# LOC100811435 Hydrolase_4 domain-containing protein in Glycine max

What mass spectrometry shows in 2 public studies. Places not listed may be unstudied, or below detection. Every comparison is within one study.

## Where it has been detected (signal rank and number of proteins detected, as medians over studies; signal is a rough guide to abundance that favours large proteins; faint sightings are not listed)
- leaf | no. 3100 of 7200 (1 study)

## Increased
- flooding (2 days) vs non-flooded, in wild type, in roots including hypocotyl of 4-day-old soybean seedlings, cultivar Enrei: 1.7× (n=3)
- flooding (2 days) vs non-flooded, in mutant line, in roots including hypocotyl of 4-day-old soybean seedlings, flooding-tolerant mutant line: 1.7× (n=3)